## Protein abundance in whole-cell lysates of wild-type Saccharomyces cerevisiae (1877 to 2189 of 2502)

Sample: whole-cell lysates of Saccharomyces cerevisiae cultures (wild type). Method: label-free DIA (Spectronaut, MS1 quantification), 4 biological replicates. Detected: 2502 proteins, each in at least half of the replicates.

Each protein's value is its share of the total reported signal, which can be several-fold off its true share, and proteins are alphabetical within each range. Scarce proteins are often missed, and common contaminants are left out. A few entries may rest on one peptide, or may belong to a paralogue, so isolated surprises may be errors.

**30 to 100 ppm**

| Gene | Protein |
| --- | --- |
| ABZ1 | Aminodeoxychorismate synthase |
| ASM4 | Nucleoporin ASM4 |
| BET1 | Protein transport protein BET1 |
| CCP1 | Cytochrome c peroxidase, mitochondrial |
| GOS1 | Golgi SNAP receptor complex member 1 |
| MDR1 | GTPase-activating protein GYP2 |
| MGR1 | Mitochondrial inner membrane i-AAA protease supercomplex subunit MGR1 |
| NDI1 | Rotenone-insensitive NADH-ubiquinone oxidoreductase, mitochondrial |
| NOP8 | 60S ribosome subunit biogenesis protein NOP8 |
| NUP49 | Nucleoporin NUP49/NSP49 |
| OCH1 | Initiation-specific alpha-1,6-mannosyltransferase |
| OSW7 | Outer spore wall protein 7 |
| OTU1 | Ubiquitin thioesterase OTU1 |
| POM152 | Nucleoporin POM152 |
| RCF1 | Respiratory supercomplex factor 1, mitochondrial |
| RTC5 | Restriction of telomere capping protein 5 |
| SEC1 | Protein transport protein SEC1 |
| SGT1 | Protein SGT1 |
| SHE4 | SWI5-dependent HO expression protein 4 |
| UBX7 | UBX domain-containing protein 7 |
| UME1 | Transcriptional regulatory protein UME1 |
| UTP9 | U3 small nucleolar RNA-associated protein 9 |
| XPT1 | Xanthine phosphoribosyltransferase 1 |
| YAP1802 | Clathrin coat assembly protein AP180B |
| YHR112C | Uncharacterized trans-sulfuration enzyme YHR112C |
| YIF1 | Protein transport protein YIF1 |

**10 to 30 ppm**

| Gene | Name |
| --- | --- |
| AAC3 | ADP,ATP carrier protein 3 |
| AIM24 | Altered inheritance of mitochondria protein 24, mitochondrial |
| AIM29 | Altered inheritance rate of mitochondria protein 29 |
| ALB1 | Ribosome biogenesis protein ALB1 |
| ALD2 | Aldehyde dehydrogenase [NAD(P)+] 1 |
| ALG2 | Alpha-1,3/1,6-mannosyltransferase ALG2 |
| ALG5 | Dolichyl-phosphate beta-glucosyltransferase |
| ALY2 | Arrestin-related trafficking adapter 3 |
| ARG7 | Arginine biosynthesis bifunctional protein ArgJ, mitochondrial |
| ATF1 | Alcohol O-acetyltransferase 1 |
| ATG18 | Autophagy-related protein 18 |
| ATG42 | Vacuolar serine-type carboxypeptidase ATG42 |
| ATM1 | Iron-sulfur clusters transporter ATM1, mitochondrial |
| ATP11 | Protein ATP11, mitochondrial |
| AVT7 | Vacuolar amino acid transporter 7 |
| BEM1 | Bud emergence protein 1 |
| BET2 | Geranylgeranyl transferase type-2 subunit beta |
| BNA4 | Kynurenine 3-monooxygenase |
| BNA7 | Kynurenine formamidase |
| BNI1 | Protein BNI1 |
| BNI5 | Bud neck protein 5 |
| BRE1 | E3 ubiquitin-protein ligase BRE1 |
| BUD27 | Bud site selection protein 27 |
| BUD6 | Bud site selection protein 6 |
| CAB3 | Coenzyme A biosynthesis protein 3 |
| CAB4 | Phosphopantetheine adenylyltransferase |
| CCA1 | CCA tRNA nucleotidyltransferase, mitochondrial |
| CCC1 | Protein CCC1 |
| CDC14 | Tyrosine-protein phosphatase CDC14 |
| CDC9 | DNA ligase 1 |
| CGI121 | EKC/KEOPS complex subunit CGI121 |
| CHS1 | Chitin synthase 1 |
| CHS3 | Chitin synthase 3 |
| CLA4 | Serine/threonine-protein kinase CLA4 |
| CLP1 | mRNA cleavage and polyadenylation factor CLP1 |
| CMS1 | Protein CMS1 |
| COA1 | Cytochrome c oxidase assembly factor 1 |
| COQ1 | Hexaprenyl pyrophosphate synthase, mitochondrial |
| COQ2 | 4-hydroxybenzoate polyprenyltransferase, mitochondrial |
| COS2/COS3/COS4/… | Protein COS2 |
| CST6 | ATF/CREB activator 2 |
| CTR1 | Copper transport protein CTR1 |
| CTR86 | Ataxin-10 homolog |
| CUE1 | Coupling of ubiquitin conjugation to ER degradation protein 1 |
| CYB2 | L-lactate dehydrogenase (cytochrome) |
| CYR1 | Adenylate cyclase |
| CYT1 | Cytochrome c1, heme protein, mitochondrial |
| DCW1 | Mannan endo-1,6-alpha-mannosidase DCW1 |
| DID2 | Vacuolar protein-sorting-associated protein 46 |
| DMA2 | E3 ubiquitin-protein ligase DMA2 |
| DOS2 | Protein DOS2 |
| DSD1 | D-serine dehydratase |
| DUN1 | DNA damage response protein kinase DUN1 |
| EAF3 | Chromatin modification-related protein EAF3 |
| EDC3 | Enhancer of mRNA-decapping protein 3 |
| EMC10 | Endoplasmic reticulum membrane protein complex subunit 10 |
| ENT2 | Epsin-2 |
| ENT5 | Epsin-5 |
| ERG7 | Lanosterol synthase ERG7 |
| ESF2 | Pre-rRNA-processing protein ESF2 |
| EXP1 | ER export of PMA1 protein 1 |
| FBP26 | Fructose-2,6-bisphosphatase |
| FDC1 | Ferulic acid decarboxylase 1 |
| FMP10 | Uncharacterized mitochondrial membrane protein FMP10 |
| FRE1 | Ferric/cupric reductase transmembrane component 1 |
| FUN30 | ATP-dependent helicase FUN30 |
| GCN2 | eIF-2-alpha kinase GCN2 |
| GCN5 | Histone acetyltransferase GCN5 |
| GET1 | Golgi to ER traffic protein 1 |
| GGA1 | ADP-ribosylation factor-binding protein GGA1 |
| GID7 | GID complex subunit 7 |
| GLC8 | Protein GLC8 |
| GNA1 | Glucosamine 6-phosphate N-acetyltransferase |
| GPI14 | GPI mannosyltransferase 1 |
| GPM3 | Phosphoglycerate mutase 3 |
| GPN2 | GPN-loop GTPase 2 |
| GRX2 | Glutaredoxin-2 |
| GSY1 | Glycogen [starch] synthase isoform 1 |
| GYP5 | GTPase-activating protein GYP5 |
| GYP6 | GTPase-activating protein GYP6 |
| GYP7 | GTPase-activating protein GYP7 |
| HAL5 | Serine/threonine-protein kinase HAL5 |
| HAM1 | Inosine triphosphate pyrophosphatase |
| HHO1 | Histone H1 |
| HPR1 | THO complex subunit HPR1 |
| HRD3 | ERAD-associated E3 ubiquitin-protein ligase component HRD3 |
| HRK1 | Serine/threonine-protein kinase HRK1 |
| HSH155 | U2 snRNP component HSH155 |
| HSM3 | DNA mismatch repair protein HSM3 |
| HSP42 | Heat shock protein 42 |
| IAH1 | Isoamyl acetate-hydrolyzing esterase |
| IBA57 | Iron-sulfur cluster assembly factor IBA57, mitochondrial |
| ICE2 | Protein ICE2 |
| IMG1 | Large ribosomal subunit protein bL19m |
| IML2 | Inclusion body clearance protein IML2 |
| INM1 | Inositol monophosphatase 1 |
| INP54 | Phosphatidylinositol 4,5-bisphosphate 5-phosphatase INP54 |
| IZH2 | ADIPOR-like receptor IZH2 |
| JSN1 | Protein JSN1 |
| KAE1 | tRNA N6-adenosine threonylcarbamoyltransferase |
| KCS1 | Inositol hexakisphosphate kinase 1 |
| KIN2 | Serine/threonine-protein kinase KIN2 |
| KRE5 | Killer toxin-resistance protein 5 |
| LAA1 | AP-1 accessory protein LAA1 |
| LAM5 | Membrane-anchored lipid-binding protein LAM5 |
| LST8 | Target of rapamycin complex subunit LST8 |
| LTP1 | Low molecular weight phosphotyrosine protein phosphatase |
| MAD1 | Spindle assembly checkpoint component MAD1 |
| MCA1 | Metacaspase-1 |
| MCD4 | GPI ethanolamine phosphate transferase 1 |
| MCM7 | DNA replication licensing factor MCM7 |
| MDG1 | Signal transduction protein MDG1 |
| MDM10 | Mitochondrial distribution and morphology protein 10 |
| MDV1 | Mitochondrial division protein 1 |
| MEP1/MEP3 | Ammonium transporter MEP1 |
| MET18 | DNA repair/transcription protein MET18/MMS19 |
| MGM1 | Dynamin-like GTPase MGM1, mitochondrial |
| MGM101 | Mitochondrial genome maintenance protein MGM101 |
| MGR2 | Protein MGR2 |
| MGR3 | Mitochondrial inner membrane i-AAA protease supercomplex subunit MGR3 |
| MHP1 | MAP-homologous protein 1 |
| MRP4 | Small ribosomal subunit protein uS2m |
| MRPL4 | Large ribosomal subunit protein uL29m |
| MRPS17 | Small ribosomal subunit protein uS17m |
| MRPS18 | Small ribosomal subunit protein uS11m |
| MSC6 | Meiotic sister-chromatid recombination protein 6, mitochondrial |
| MUP1 | High-affinity methionine permease |
| MYO4 | Myosin-4 |
| NAF1 | H/ACA ribonucleoprotein complex non-core subunit NAF1 |
| NAM9 | Small ribosomal subunit protein uS4m |
| NAS6 | Probable 26S proteasome regulatory subunit p28 |
| NAT2 | Putative N-terminal acetyltransferase 2 |
| NFU1 | NifU-like protein, mitochondrial |
| NGR1 | Negative growth regulatory protein NGR1 |
| NMD2 | Nonsense-mediated mRNA decay protein 2 |
| NNT1 | Protein N-terminal and lysine N-methyltransferase EFM7 |
| NRD1 | Protein NRD1 |
| NRP1 | Putative RNA-binding protein involved in heterochromatin assembly |
| NUF2 | Kinetochore protein NUF2 |
| NUP170 | Nucleoporin NUP170 |
| NVJ2 | Nucleus-vacuole junction protein 2 |
| OCA1 | Putative tyrosine-protein phosphatase OCA1 |
| OGG1 | N-glycosylase/DNA lyase |
| OPI1 | Transcriptional repressor OPI1 |
| OPY2 | Protein OPY2 |
| OSH6 | Oxysterol-binding protein homolog 6 |
| PDR12 | ATP-dependent permease PDR12 |
| PEA2 | Protein PEA2 |
| PET123 | Small ribosomal subunit protein mS26 |
| PEX11 | Peroxisomal membrane protein PMP27 |
| PEX25 | Peroxisomal membrane protein PEX25 |
| PHO85 | Cyclin-dependent protein kinase PHO85 |
| PHO90 | Low-affinity phosphate transporter PHO90 |
| PKC1 | Protein kinase C-like 1 |
| POL12 | DNA polymerase alpha subunit B |
| POL2 | DNA polymerase epsilon catalytic subunit A |
| POL3 | DNA polymerase delta catalytic subunit |
| POP1 | Ribonucleases P/MRP protein subunit POP1 |
| POS5 | NADH kinase POS5, mitochondrial |
| PPM2 | tRNA wybutosine-synthesizing protein 4 |
| PPZ1/PPZ2 | Serine/threonine-protein phosphatase PP-Z1 |
| PTC5 | [Pyruvate dehydrogenase [acetyl-transferring]]-phosphatase 1, mitochondrial |
| PTK2 | Serine/threonine-protein kinase PTK2/STK2 |
| PUS4 | tRNA pseudouridine synthase 4 |
| PXR1 | Protein PXR1 |
| RAD50 | DNA repair protein RAD50 |
| RAI1 | Decapping nuclease RAI1 |
| RAM1 | Protein farnesyltransferase subunit beta |
| RBS1 | RNA-binding suppressor of PAS kinase protein 1 |
| RCY1 | Recyclin-1 |
| REG1 | Resistance to glucose repression protein 1 |
| REH1 | Cytoplasmic 60S subunit biogenesis factor REH1 |
| REP2 | Partitioning protein REP2 |
| RER2 | Dehydrodolichyl diphosphate synthase complex subunit RER2 |
| RFA3 | Replication factor A protein 3 |
| RGD1 | RHO GTPase-activating protein RGD1 |
| RGR1 | Mediator of RNA polymerase II transcription subunit 14 |
| RIB1 | GTP cyclohydrolase-2 |
| RIM2 | Mitochondrial pyrimidine nucleotide transporter RIM2 |
| RKM3 | Ribosomal lysine N-methyltransferase 3 |
| RMD9 | RNA-binding protein RMD9, mitochondrial |
| RNH70 | RNA exonuclease 1 |
| ROM2 | RHO1 GDP-GTP exchange protein 2 |
| RPB5 | DNA-directed RNA polymerases I, II, and III subunit RPABC1 |
| RPL33B | Large ribosomal subunit protein eL33B |
| RPL37B | Large ribosomal subunit protein eL37B |
| RPL9B | Large ribosomal subunit protein uL6B |
| RPM2 | Ribonuclease P protein component, mitochondrial |
| RPO41 | DNA-directed RNA polymerase, mitochondrial |
| RPS30A/RPS30B | Small ribosomal subunit protein eS30A |
| RRP40 | Exosome complex component RRP40 |
| RRP42 | Exosome complex component RRP42 |
| RSC1 | Chromatin structure-remodeling complex subunit RSC1 |
| RSC2 | Chromatin structure-remodeling complex subunit RSC2 |
| RSC3 | Chromatin structure-remodeling complex protein RSC3 |
| RSC6 | Chromatin structure-remodeling complex protein RSC6 |
| RSM10 | Small ribosomal subunit protein uS10m |
| RSN1 | Uncharacterized protein RSN1 |
| RTK1 | Probable serine/threonine-protein kinase RTK1 |
| RTT106 | Histone chaperone RTT106 |
| SAM3 | S-adenosylmethionine permease SAM3 |
| SAM35 | Sorting assembly machinery 35 kDa subunit |
| SAP185 | SIT4-associating protein SAP185 |
| SCY1 | Protein kinase-like protein SCY1 |
| SDS24 | Protein SDS24 |
| SEC5 | Exocyst complex component SEC5 |
| SEG1 | Eisosome protein SEG1 |
| SFB2 | SED5-binding protein 2 |
| SFH1 | Chromatin structure-remodeling complex subunit SFH1 |
| SGN1 | RNA-binding protein SGN1 |
| SHE3 | SWI5-dependent HO expression protein 3 |
| SHQ1 | Protein SHQ1 |
| SKG1 | Suppressor of lethality of KEX2 GAS1 double null mutant protein 1 |
| SLF1 | Protein SLF1 |
| SLK19 | Kinetochore protein SLK19 |
| SLM4 | Protein SLM4 |
| SLY41 | Uncharacterized transporter SLY41 |
| SMB1 | Small nuclear ribonucleoprotein-associated protein B |
| SMF3 | Iron transporter SMF3 |
| SMY1 | Kinesin-related protein SMY1 |
| SNF1 | Carbon catabolite-derepressing protein kinase |
| SNF12 | Transcription regulatory protein SNF12 |
| SNF7 | Vacuolar-sorting protein SNF7 |
| SNU114 | Pre-mRNA-splicing factor SNU114 |
| SPE2 | S-adenosylmethionine decarboxylase proenzyme |
| SPT15 | TATA-box-binding protein |
| SPT23/MGA2 | Protein SPT23 |
| SRB2 | Mediator of RNA polymerase II transcription subunit 20 |
| SSF1 | Ribosome biogenesis protein SSF1 |
| SUA5 | Threonylcarbamoyl-AMP synthase |
| SUM1 | Suppressor of mar1-1 protein |
| SWA2 | Auxilin-like clathrin uncoating factor SWA2 |
| SYG1 | Protein SYG1 |
| TAT1 | Valine/tyrosine/tryptophan amino-acid permease 1 |
| TCD1 | tRNA threonylcarbamoyladenosine dehydratase 1 |
| TDA3 | Putative oxidoreductase TDA3 |
| TFC1 | Transcription factor tau 95 kDa subunit |
| TGL1 | Sterol esterase TGL1 |
| TGL3 | Triacylglycerol lipase 3 |
| THI80 | Thiamine pyrophosphokinase |
| TIP41 | Type 2A phosphatase activator TIP41 |
| TMN2 | Transmembrane 9 superfamily member 2 |
| TMN3 | Transmembrane 9 superfamily member 3 |
| TRM112 | Multifunctional methyltransferase subunit TRM112 |
| TRM13 | tRNA:m(4)X modification enzyme TRM13 |
| TRM9 | tRNA (carboxymethyluridine(34)-5-O)-methyltransferase |
| TRS31 | Trafficking protein particle complex subunit 31 |
| TVP38 | Golgi apparatus membrane protein TVP38 |
| UBC6 | Ubiquitin-conjugating enzyme E2 6 |
| UBC9 | SUMO-conjugating enzyme UBC9 |
| UBP15 | Ubiquitin carboxyl-terminal hydrolase 15 |
| UBX5 | UBX domain-containing protein 5 |
| UFE1 | Syntaxin UFE1 |
| UFO1 | Ubiquitin ligase complex F-box protein UFO1 |
| UGA2 | Succinate-semialdehyde dehydrogenase [NADP(+)] |
| URE2 | Transcriptional regulator URE2 |
| UTP23 | rRNA-processing protein UTP23 |
| UTP5 | U3 small nucleolar RNA-associated protein 5 |
| VIR1 | Protein virilizer |
| VPS29 | Vacuolar protein sorting-associated protein 29 |
| VPS53 | Vacuolar protein sorting-associated protein 53 |
| VPS9 | Vacuolar protein sorting-associated protein 9 |
| VSB1 | Vacuolar basic amino acid transporter VSB1 |
| VTA1 | Vacuolar protein sorting-associated protein VTA1 |
| XDJ1 | DnaJ protein homolog XDJ1 |
| YAK1 | Dual specificity protein kinase YAK1 |
| YAR1 | Ankyrin repeat-containing protein YAR1 |
| YBP2 | YAP1-binding protein 2 |
| YGL185C | Putative 2-hydroxyacid dehydrogenase YGL185C |
| YHL017W | Uncharacterized membrane protein YHL071W |
| YIM1 | Protein YIM1 |
| YIP5 | Protein YIP5 |
| YLR419W | Putative ATP-dependent RNA helicase YLR419W |
| YML082W | Putative cystathionine gamma-synthase YML082W |
| YMR209C | Uncharacterized protein YMR209C |
| YOR1 | Oligomycin resistance ATP-dependent permease YOR1 |
| YPK9 | Vacuolar cation-transporting ATPase YPK9 |
| YPL245W | Uncharacterized protein YPL245W |
| YPR022C | Zinc finger protein YPR022C |
| YPR063C | Uncharacterized protein YPR063C |
| YPR114W | Uncharacterized TLC domain-containing protein YPR114W |
| YPS1 | Aspartic proteinase 3 |
| YPT10 | GTP-binding protein YPT10 |
| YSC84 | Protein YSC84 |
| YSH1 | Endoribonuclease YSH1 |
| YVC1 | Calcium channel YVC1 |
| YVH1 | Tyrosine-protein phosphatase YVH1 |